# SKP1B – SKP1-like protein 1B in Arabidopsis thaliana

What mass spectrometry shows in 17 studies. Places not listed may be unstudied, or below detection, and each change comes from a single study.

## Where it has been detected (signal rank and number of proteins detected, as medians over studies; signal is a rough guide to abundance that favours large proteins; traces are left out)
- whole plant | rank 2100 of 7700 (2 studies, 1600 to 2500)
- leaf | rank 1400 of 2500 (4 studies, 1000 to 1700)
- seedling | rank 2200 of 5800 (7 studies, 1000 to 3600)
- rosette | rank 1600 of 2500 (1 study)

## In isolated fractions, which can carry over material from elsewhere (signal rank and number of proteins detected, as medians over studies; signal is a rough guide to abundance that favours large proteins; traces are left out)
- cell suspension culture, soluble fraction | rank 630 of 6000 (1 study)

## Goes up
- carbon starvation vs control with carbon, in atg5 knockout, in Arabidopsis thaliana plants: 2.6x (n=4)
- carbon starvation vs control with carbon, in atg7 knockout, in Arabidopsis thaliana plants: 1.7x (n=4)

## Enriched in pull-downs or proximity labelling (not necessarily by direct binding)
- 3HA-FBW2 pull-down vs Col-0 control, in anti-HA immunoprecipitates from Arabidopsis thaliana seedlings: quantified only in FBW2 bait (n=4)
- 3HA-FBW2 pull-down in ago1-27 mutant vs Col-0 control, in anti-HA immunoprecipitates from Arabidopsis thaliana seedlings: quantified only in FBW2 in ago1-27 (n=4)
- 5PCP-InsP5 bead pull-down vs control beads, in shoots of 3-week-old Arabidopsis thaliana seedlings: quantified only in InsP7 analog beads (n=2)